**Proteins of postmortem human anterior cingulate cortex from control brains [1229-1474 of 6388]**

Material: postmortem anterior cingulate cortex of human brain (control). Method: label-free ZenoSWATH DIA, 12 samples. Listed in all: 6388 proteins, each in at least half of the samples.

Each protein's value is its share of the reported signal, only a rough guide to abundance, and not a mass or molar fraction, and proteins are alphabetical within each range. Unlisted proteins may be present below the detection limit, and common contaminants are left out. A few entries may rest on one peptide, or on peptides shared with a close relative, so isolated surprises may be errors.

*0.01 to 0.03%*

ABLIM1
ACADM
ACO1
ACSL3
ADAM22
ADAP1
ADCYAP1R1
ADK
AKR1E2
ANKS1B
ANXA1
APPL1
APRT
ARMC10
ARPC5L
ARRB1
ATG7
ATP1B3
BCKDHB
BLMH
BLVRA
C11orf68
CAMKK1
CARHSP1
CARS1
CAT
CD99L2
CFL2
CIRBP
CLIP2
CNN3
CNTN2
COL6A1
COPA
COPS3
COPS7A
COPS8
CORO1B
COX5B
CRKL
CSDE1
CTNND2
DCLK2
DCTN4
DDX6
DGKB
DHX9
DLG1
DLGAP1
DMXL2
DNAJA3
DNAJB4
DNPH1
DOCK3
DPP10
DTD1
DUSP3
DYRK1A
EIF2S1
EIF4G2
ELOC
EPS15L1
FAF2
FAM186B
FARP1
FDFT1
FLII
FXR2
GABBR2
GAS7
GCDH
GCLC
GMFB
GNG7
GNL1
GRB2
GSK3B
GSTT1
HERC4
HIBADH
HINT3
HRAS
IARS2
IGSF21
ITFG1
KCTD16
KIAA1217
KIF1A
LAMB2
LGI1
LLGL1
MAP4
MARK2
MATR3
MCAM
MECR
MGST1
MICOS13
MIEN1
MLF2
MT-CO1
MT-ND1
MTX2
MYDGF
MYO1D
NFS1
NIT2
NKRF
NPM1
NPTXR
NUMBL
OPALIN
PCCB
PDIA6
PGAM5
PGM3
PI4KA
PLCD1
PPM1H
PPP2R5E
PPP5C
PRKACA
PRPF19
PRPF8
PRPSAP1
PSMA2
PSMB4
PSMD11
PSMD14
PSMD2
PSMD3
PSME1
PSME3
RAB23
RAB4B
RAB8A
RALB
ROBO2
RPL10
RPL18A
RPS13
RPS20
RRAS
S100A6
SARS2
SBF1
SCAI
SCN2B
SCO1
SEC14L2
SEC31A
SET
SLC24A2
SLC25A24
SLC4A1
SLC6A7
SLC7A14
SLC8A1
SND1
SORD
SRC
SRCIN1
SRSF7
ST13
STK24
STX7
STXBP3
SVIP
SYPL1
SYT12
TARS1
TIMM50
TINAGL1
TMED10
TMEM163
TMX3
TNPO1
TPD52
TPD52L2
TRAPPC3
TXNDC17
UBR4
UBXN6
UFC1
UPF1
USP9X
VCL
WDR37
WDR7

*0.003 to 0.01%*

ABCA3
ADAM23
AGL
ANK3
ATAD1
BCKDHA
BRSK1
CACNB1
CD44
CDC42BPB
CLSTN1
COPS4
CRIP2
CUL2
CYTH3
DHRS7
DIRAS1
FDXR
FERMT2
FN3KRP
GM2A
GUK1
HGS
HNRNPH3
HYCC2
KARS1
KYAT3
LRRC59
LYPLAL1
MAP6
MARS1
MBOAT7
MTCL3
NDUFAF7
PAK2
PLEKHB1
PLXNA4
PPP2CA
PRKAR1A
PSMB5
PSMD12
PSMD4
RBMX
RBP1
RHEB
RPL5
RPS12
SLC10A3
SLC25A13
SLC4A10
SLC9A6
SPARCL1
SSB
TGM2
TUBAL3
VPS50
VPS8